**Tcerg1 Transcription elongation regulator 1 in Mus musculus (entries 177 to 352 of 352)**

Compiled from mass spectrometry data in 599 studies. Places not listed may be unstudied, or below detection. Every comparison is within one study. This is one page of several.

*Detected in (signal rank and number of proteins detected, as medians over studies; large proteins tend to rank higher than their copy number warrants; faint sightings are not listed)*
- lung  #1800 of 5700 (18 studies, middle half 1400 to 2100)
- distal colon  #1900 of 6000 (1 study)
- pericytes  #1700 of 5000 (1 study)
- cancer-associated fibroblasts  #1800 of 5500 (1 study)
- cerebral cortex  #2000 of 6500 (10 studies, middle half 1600 to 2300)
- activated T cells  #1200 of 2300 (1 study)
- colon  #1900 of 6100 (6 studies, 1700 to 2400)
- cultured hippocampal neurons  #1600 of 4400 (1 study)
- olfactory bulb  #1800 of 5200 (2 studies, 1700 to 1900)
- quadriceps muscle  #1600 of 4000 (1 study)
- intestinal crypts  #1600 of 3800 (2 studies, 790 to 2300)
- forepaw  #1500 of 3500 (1 study)
- diaphragm  #2000 of 6100 (1 study)
- proximal colon  #2000 of 5900 (1 study)
- hepatocytes  #1900 of 5300 (4 studies, 1700 to 2300)
- blood myeloid cells  #2000 of 6000 (1 study)
- cortex  #2100 of 6700 (1 study)
- skeletal muscle  #1800 of 5100 (4 studies, 1400 to 2100)
- epididymal white adipose tissue  #1900 of 5500 (4 studies, 1400 to 2400)
- pancreatic islets  #2200 of 7200 (4 studies, 1800 to 2700)
- back skin  #1600 of 3600 (1 study)
- synovial fluid cells  #1500 of 3100 (1 study)
- brain  #2000 of 5900 (30 studies, middle half 1400 to 2400)
- submandibular gland  #1600 of 3900 (1 study)
- hippocampal neurons  #2300 of 7300 (2 studies, 2200 to 2300)
- cultured microglia  #2200 of 7000 (1 study)
- dentate gyrus  #1800 of 4700 (1 study)
- Paneth cells (Mus musculus with Salmonella enterica)  #1800 of 4600 (1 study)
- kidney  #2100 of 5800 (18 studies, middle half 1900 to 2700)
- cortical cultures  #1400 of 2700 (2 studies, 500 to 2300)
- peritoneal macrophages  #2200 of 6800 (1 study)
- Hepa 1-6 cells  #2100 of 6100 (2 studies, 1200 to 3100)
- thoracic aorta  #2400 of 7900 (1 study)
- hippocampal CA pyramidal cell layer  #1700 of 3800 (1 study)
- Paneth cells  #1900 of 4600 (1 study)
- γδT17 cells  #2200 of 6100 (1 study)
- brain endothelial cells  #2000 of 4900 (4 studies, 1800 to 2800)
- splenic CD4+ T cells  #1200 of 1700 (1 study)
- cardiomyocytes  #2200 of 5800 (2 studies, 2100 to 2200)
- Pfa1 cells  #1800 of 4100 (1 study)
- embryo  #2100 of 5400 (2 studies, 720 to 3500)
- frontal cortex  #2200 of 5400 (2 studies, 2000 to 2300)
- mini-oocytes  #2300 of 6000 (1 study)
- astrocytes  #2400 of 6800 (2 studies, 1900 to 2900)
- muscle-tendon junction  #1700 of 3400 (1 study)
- nucleus accumbens  #2200 of 5400 (1 study)
- cortical cultures (Mus musculus with Human alphaherpesvirus 1)  #1900 of 4100 (1 study)
- osteoclasts  #1800 of 3400 (1 study)
- liver  #2200 of 5400 (59 studies, middle half 1700 to 2700)
- heart left ventricle  #2100 of 4600 (4 studies, 1800 to 2600)
- prefrontal cortex  #2300 of 5600 (4 studies, 1600 to 2700)
- Hoxb8-derived macrophages  #2200 of 5100 (2 studies, 2100 to 2300)
- bone marrow inflammatory monocytes  #2500 of 6700 (1 study)
- subcutaneous adipose tissue  #2400 of 6200 (2 studies, 2400 to 2500)
- gonadal white adipocytes  #2700 of 7600 (1 study)
- C2C12 myotubes  #1900 of 3800 (3 studies, 1500 to 2400)
- muscle  #1800 of 3500 (1 study)
- heart  #2200 of 4800 (13 studies, middle half 1900 to 2500)
- subcutaneous white adipose tissue  #2400 of 6100 (3 studies, 1600 to 3300)
- hippocampus  #2300 of 5500 (21 studies, middle half 2100 to 2900)
- bone marrow-derived dendritic cells (Mus musculus with Murine coronavirus)  #1600 of 2600 (1 study)
- primary hepatocytes  #2200 of 4900 (2 studies, 1900 to 2600)
- small intestine  #2500 of 6000 (2 studies, 1900 to 3000)
- gonadal adipose tissue  #2500 of 6400 (1 study)
- brown adipose tissue  #2500 of 6000 (5 studies, 1300 to 4000)
- pancreas  #2700 of 7000 (3 studies, 850 to 2900)
- cortico-hippocampal neurons  #2000 of 3800 (1 study)
- MIN6 cells  #2400 of 5600 (2 studies, 1100 to 3700)
- splenic red pulp macrophages  #2600 of 6400 (1 study)
- stomach  #2900 of 7700 (3 studies, 1800 to 3000)
- hippocampal graft (Homo sapiens with Mus musculus)  #2900 of 7600 (1 study)
- visceral adipose tissue  #2600 of 6300 (2 studies, 2500 to 2700)
- bone marrow-derived dendritic cells  #1800 of 2900 (2 studies, 1700 to 1800)
- dorsal root ganglion  #3000 of 7900 (3 studies, 2400 to 3200)
- striatum  #2500 of 5700 (7 studies, 1500 to 4200)
- adipose tissue  #2800 of 6500 (1 study)
- cecum  #2200 of 4200 (1 study)
- calvarial osteoblasts  #2400 of 4800 (1 study)
- tendon  #2100 of 3600 (1 study)
- RAW264.7 cells (Mus musculus with Streptococcus suis)  #1900 of 2800 (1 study)
- fetal liver HSPCs  #2200 of 3800 (1 study)
- alveolar macrophages  #2300 of 4000 (1 study)
- gastrocnemius muscle  #2500 of 4700 (2 studies, 1300 to 3600)
- kidney tubules  #2800 of 6100 (2 studies, 2500 to 3200)
- Hoxb8-derived neutrophils  #2300 of 3900 (1 study)
- granulosa cells  #2100 of 3200 (1 study)
- aorta  #2500 of 4400 (3 studies, 2400 to 2500)
- tibialis anterior muscle  #2100 of 3000 (1 study)
- left atrium  #2800 of 5300 (2 studies)
- right atrium  #2900 of 5500 (2 studies, 2800 to 2900)
- sciatic nerve  #3200 of 6400 (5 studies, 1700 to 4300)
- GT1-7 cells  #2400 of 3700 (1 study)
- right ventricle  #2800 of 4900 (2 studies, 2700 to 2900)
- late 2-cell embryo  #3000 of 5200 (2 studies, 2500 to 3500)
- hypothalamus  #3400 of 6700 (4 studies, 2300 to 4000)
- left ventricle  #3000 of 4900 (3 studies, 2300 to 3400)
- soleus muscle  #3200 of 5000 (3 studies, 2500 to 3200)
- liver-recruited macrophages  #3100 of 4600 (1 study)

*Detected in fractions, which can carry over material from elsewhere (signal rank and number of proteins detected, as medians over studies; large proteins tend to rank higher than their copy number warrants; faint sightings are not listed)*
- liver, pericentric heterochromatin  #93 of 2100 (1 study)
- embryonic stem cells, nuclear extract  #160 of 3200 (2 studies, 120 to 200)
- early differentiated embryonic stem cells, chromatin  #190 of 4200 (1 study)
- liver, nucleus  #160 of 2800 (1 study)
- embryonic fibroblasts, chromatin gradient fraction 4  #140 of 1900 (1 study)
- brain, pericentric heterochromatin  #190 of 2800 (1 study)
- epiblast stem cells, chromatin  #230 of 4000 (1 study)
- embryonic fibroblasts, chromatin gradient fraction 2  #160 of 1900 (1 study)
- embryonic stem cells, nucleus  #280 of 4200 (3 studies, 110 to 670)
- embryonic stem cells, chromatin  #270 of 3400 (6 studies, 160 to 770)
- brain, nucleus  #260 of 3100 (1 study)
- pancreas, soluble fraction  #310 of 4000 (1 study)
- forebrain excitatory neurons, nucleus  #230 of 2100 (1 study)
- embryonic fibroblasts, chromatin gradient fraction 3  #200 of 990 (1 study)
- pachytene/diplotene/diakinesis spermatocytes, chromatin  #370 of 2000 (1 study)
- J774 macrophages, light membranes  #460 of 3100 (1 study)
- pluripotent stem cells, chromatin  #630 of 5600 (1 study)
- iKras PDAC cells, RNA-bound proteins (OOPS interface)  #450 of 2600 (1 study)
- retina outer nuclear layer, outer nuclear layer  #510 of 3200 (1 study)
- heart left ventricle, soluble fraction  #770 of 5500 (1 study)
- MC38 cells, culture medium  #480 of 1800 (1 study)
- primary hepatocytes, culture medium  #640 of 2900 (1 study)
- C2C12 cells, nucleus  #1100 of 5800 (1 study)
- liver, nuclear extract  #1100 of 6500 (1 study)
- retina, membranes  #900 of 4200 (1 study)
- MH-S cells, extracellular vesicles  #920 of 4300 (1 study)
- embryonic stem cells, cytosol  #840 of 3300 (1 study)
- liver, extracellular matrix  #800 of 2800 (1 study)
- liver, post-nuclear supernatant  #960 of 3800 (1 study)
- gonadal white adipocytes, culture medium  #1300 of 6900 (1 study)
- C2C12 cells, cytoplasm  #1400 of 6900 (1 study)
- stem cells, chromatin  #1100 of 4300 (1 study)
- kidney, nuclear extract  #1500 of 7200 (1 study)
- lung, nuclear extract  #1800 of 7400 (1 study)
- small intestinal epithelial cells, membranes  #1800 of 6400 (1 study)
- brain microvessels, microvascular fragments  #2400 of 9100 (1 study)
- bone marrow, membranes  #2500 of 8500 (1 study)

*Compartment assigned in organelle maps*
- nucleus  liver, RAW264.7 cells

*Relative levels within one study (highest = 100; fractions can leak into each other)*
- thymus 100, spleen 92, lung 51
- blastocyst 100, morula 58, 8-cell embryo 43, 4-cell embryo 31, down to late 1-cell embryo 23
- liver pericentric heterochromatin 100, liver nucleus 50, brain pericentric heterochromatin 44, brain nucleus 33
- microglia 100, cultured microglia 25, BV-2 cells 22
- bone marrow 100, large intestine 76, spleen 76, small intestine 74, down to heart 45
- paw skin 100, dorsal root ganglion 78, dorsal spinal cord 49, sciatic nerve 37
- fractions of neural stem cells: nucleus 100, whole 29, cytosol 12
- cerebellum 100, olfactory bulb 74, frontal cortex 56, hippocampus 55, down to striatum 47
- fractions of 4T1 cells: large extracellular vesicles 100, small extracellular vesicles 75, 2800 g pellet 70, blebbisomes 50, down to motile vesicles 13

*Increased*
- epididymal visceral white adipose tissue of mice; 8 weeks high-fat diet vs 8 weeks regular chow: quantified only in HFD 8 wk (n=5)
- epididymal visceral white adipose tissue of mice; 4 weeks high-fat diet then 4 weeks chow vs 8 weeks regular chow: quantified only in HFD then chow (n=5)
- immortalized mouse macrophages (wild type); LPS (6 h) vs untreated: 1.5× (n=3)
- kidney of adult mice; unilateral ureteral obstruction vs sham operation: 2.6× (n=5)

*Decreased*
- primary B cells from mouse lymph nodes, activated in culture; LPS + IL-4 stimulation vs naive: 1.6× (n=3)
- cytoplasmic fraction of bone marrow cells from INR leukemic mice co-cultured with bone marrow endothelial cells; Compound 27 Elovl1 inhibitor (5 days) vs vehicle: 1.7× (n=3)
- neutrophils differentiated from mouse Hoxb8 cells for 4 days vs mouse Hoxb8 cell-derived progenitors, before differentiation; day 4 neutrophils vs day 0 progenitors, control cells: 1.8× (n=3)
- kidney of C57BL/6J mice; 4 weeks vs 1 week of age: 2.1× (n=10)
- oocytes isolated from mouse ovaries; postnatal day 15 vs day 10: 3.9× (n=6)

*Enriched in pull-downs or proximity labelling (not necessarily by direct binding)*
- EU-RNA click-chemistry pull-downs from mouse embryonic stem cells; EU-labelled vs no-EU control, 0 h of NANOG degradation: quantified only in EU 0 h (n=3)
- EU-RNA click-chemistry pull-downs from mouse embryonic stem cells; EU-labelled vs no-EU control, 2 h of NANOG degradation: quantified only in EU 2 h (n=3)
- streptavidin pull-downs of biotinylated proteins from S-phase synchronized mouse NIH3T3 cells; POLE3-TurboID pull-down vs control: quantified only in POLE3 (n=2)

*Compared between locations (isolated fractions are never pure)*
- extracellular vesicles from mouse 4T1 breast cancer cells; MoVes vs small EVs: 5× lower (n=3)
- extracellular vesicles from mouse 4T1 breast cancer cells; MoVes vs large EVs: 8.3× lower (n=3)
- Mus musculus; cerebellum vs frontal cortex: 1.7× higher (n=8)
- Mus musculus; GFP-positive interneurons vs GFP-negative cells, both from sham mice: 6.8× higher (n=6)
- Mus musculus; GFP-positive interneurons vs GFP-negative cells, both sham: 1.5× higher (n=6)
- Mus musculus; dentate gyrus granule cells vs CA pyramidal cells: 2.2× higher (n=2)
- Mus musculus; dorsal spinal cord vs dorsal root ganglia: 1.5× lower (n=6)
- fractions of E14 mouse embryonic stem cells; nuclear extract vs cytosolic fraction: 4.3× higher (n=2)
- Mus musculus; kidney vs brain: 1.3× higher (n=2)
- Mus musculus; kidney vs brain: 1.4× lower (n=2)
- Mus musculus; liver vs brain: 1.3× higher (n=2)
- Mus musculus; liver vs brain: 1.3× lower (n=2)
- Mus musculus nuclear extract; lung vs liver, ZT7: 2.3× lower (n=3)
- mouse neural stem cells; nucleus vs whole cell input: 3.5× higher (n=4)
- mouse neural stem cells; nucleus vs cytosol: 8× higher (n=4)
- Mus musculus; outer nuclear layer vs photoreceptor segments, in control mice: 2.9× higher (n=6)
- Mus musculus T-cell blasts; TIS vs parental cell lysate: 6.3× lower (n=3)
- Mus musculus T-cell blasts; exosomes vs parental cell lysate: 9.5× lower (n=3)
- Mus musculus T-cell blasts; exosomes vs parental cell lysate: 3.8× lower (n=3)